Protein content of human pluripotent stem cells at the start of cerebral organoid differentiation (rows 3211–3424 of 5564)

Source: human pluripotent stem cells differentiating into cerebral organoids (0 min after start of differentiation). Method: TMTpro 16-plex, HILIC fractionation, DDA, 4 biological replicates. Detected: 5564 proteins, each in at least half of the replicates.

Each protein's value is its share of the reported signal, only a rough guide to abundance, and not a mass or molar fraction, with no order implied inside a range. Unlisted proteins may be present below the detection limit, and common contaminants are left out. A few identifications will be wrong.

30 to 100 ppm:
symbol	accession
ABRAXAS2	Q15018
ACOT1/ACOT2	Q86TX2
AGFG1	P52594
AKT1S1	Q96B36
AKT2	P31751
ANKLE2	Q86XL3
ANKS1A	Q92625
ANLN	Q9NQW6
APOO	Q9BUR5
APTX	Q7Z2E3
ARHGEF18	Q6ZSZ5
ARHGEF40	Q8TER5
ARRB2	P32121
ATG16L1	Q676U5
BABAM1	Q9NWV8
BACC1	Q8IXM2
BLM	P54132
BPNT1	O95861
BRAT1	Q6PJG6
BRK1	Q8WUW1
C11orf98	E9PRG8
C1GALT1	Q9NS00
CA14	Q9ULX7
CAMK2D	Q13557
CARHSP1	Q9Y2V2
CCDC50	Q8IVM0
CCDC88A	Q3V6T2
CCDC88C	Q9P219
CCNK	O75909
CDC7	O00311
CHLSN	Q9BRJ6
CLIP1	P30622
CNST	Q6PJW8
COA1	Q9GZY4
COL6A1	P12109
COPS8	Q99627
COQ8B	Q96D53
COX6B1	P14854
COX6C	P09669
CSTF2T	Q9H0L4
CTSZ	Q9UBR2
DAD1	P61803
DAXX	Q9UER7
DCAF8	Q5TAQ9
DESI2	Q9BSY9
DHTKD1	Q96HY7
DIS3L2	Q8IYB7
DNPH1	O43598
DOCK1	Q14185
DPY30	Q9C005
DSC2	Q02487
DUSP12	Q9UNI6
DYRK1A	Q13627
EIF2B4	Q9UI10
ERI1	Q8IV48
EXOC8	Q8IYI6
EXOSC1	Q9Y3B2
EXOSC3	Q9NQT5
EXOSC4	Q9NPD3
EXOSC6	Q5RKV6
FAM114A2	Q9NRY5
FASTKD2	Q9NYY8
FBLL1	A6NHQ2
FIBP	O43427
FKBP11	Q9NYL4
FOXRED1	Q96CU9
GCDH	Q92947
GDAP1	Q8TB36
GEMIN6	Q8WXD5
GGA1	Q9UJY5
GGA2	Q9UJY4
GGT7	Q9UJ14
GLIPR2	Q9H4G4
GMNN	O75496
GMPPB	Q9Y5P6
GPC1	P35052
GPM6B	Q13491
GPS2	Q13227
GSTM3	P21266
GTF2A1	P52655
HEATR3	Q7Z4Q2
HOMER1	Q86YM7
INA	Q16352
INCENP	Q9NQS7
IPO8	O15397
IRF2BPL	Q9H1B7
IRF3	Q14653
ISCU	Q9H1K1
ITGAV	P06756
KDM2B	Q8NHM5
KDM8	Q8N371
KHDC4	Q7Z7F0
KIF13B	Q9NQT8
KYAT1	Q16773
LEMD2	Q8NC56
LIMS1	P48059
LIPA	P38571
LNPK	Q9C0E8
LRATD2	Q96KN1
MED16	Q9Y2X0
MED20	Q9H944
MED4	Q9NPJ6
MICALL1	Q8N3F8
MICU1	Q9BPX6
MIOS	Q9NXC5
MIS18A	Q9NYP9
MME	P08473
MMGT1	Q8N4V1
MPP2	Q14168
MRPL32	Q9BYC8
MRPL57	Q9BQC6
MRPS35	P82673
MRPS6	P82932
MSH3	P20585
MTHFS	P49914
MXRA7	P84157
NCAPG2	Q86XI2
NCK2	O43639
NDUFAF7	Q7L592
NDUFB8	O95169
NDUFS6	O75380
NELFB	Q8WX92
NENF	Q9UMX5
NF1	P21359
NGDN	Q8NEJ9
NTMT1	Q9BV86
NUDT12	Q9BQG2
ORC6	Q9Y5N6
OTUD6B	Q8N6M0
PACS1	Q6VY07
PAXBP1	Q9Y5B6
PCID2	Q5JVF3
PDE3A	Q14432
PDE5A	O76074
PEF1	Q9UBV8
PFN2	P35080
PHF23	Q9BUL5
PHPT1	Q9NRX4
PIGT	Q969N2
PNPLA6	Q8IY17
POLR3C	Q9BUI4
PPFIBP1	Q86W92
PRKCA	P17252
PRKCD	Q05655
PRKRIP1	Q9H875
PRTFDC1	Q9NRG1
PTPRF	P10586
QDPR	P09417
RAB8B	Q92930
RABGAP1L	Q5R372
RAD23A	P54725
RBBP9	O75884
RBFOX2	O43251
RELCH	Q9P260
RILPL1	Q5EBL4
RIMOC1	A6NDU8
RNPS1	Q15287
RPA2	P15927
RPL26L1	Q9UNX3
RRAGB	Q5VZM2
SAAL1	Q96ER3
SACS	Q9NZJ4
SAMD4B	Q5PRF9
SC5D	O75845
SCML2	Q9UQR0
SEC24A	O95486
SEC24B	O95487
SHC1	P29353
SINHCAF	Q9NP50
SLC29A1	Q99808
SLC35A4	L0R6Q1
SMG8	Q8ND04
SMN1	Q16637
SNAPIN	O95295
SNRPD1	P62314
SNX17	Q15036
SORT1	Q99523
SQSTM1	Q13501
SRC	P12931
SRFBP1	Q8NEF9
STXBP4	Q6ZWJ1
SUMF2	Q8NBJ7
SYNJ2BP-COX16	A0A087WYV9
SYPL1	Q16563
TAF9	Q16594
TCEAL5	Q5H9L2
TCF25	Q9BQ70
TIMM8A	O60220
TMEM30A	Q9NV96
TMEM33	P57088
TMT1A	Q9H8H3
TNPO2	O14787
TOMM40	O96008
TOR1AIP2	Q8NFQ8
TP53I11	O14683
TRIOBP	Q9H2D6
TTC38	Q5R3I4
UHRF2	Q96PU4
URB1	O60287
USP22	Q9UPT9
USP4	Q13107
VANGL2	Q9ULK5
VMA21	Q3ZAQ7
VPS28	Q9UK41
WASL	O00401
XXYLT1	Q8NBI6
YJU2	Q9BW85
ZC3H7A	Q8IWR0
ZC3HC1	Q86WB0
ZNF148	Q9UQR1
ZNF281	Q9Y2X9
ZNF609	O15014
ZNF738	Q8NE65
ZRANB2	O95218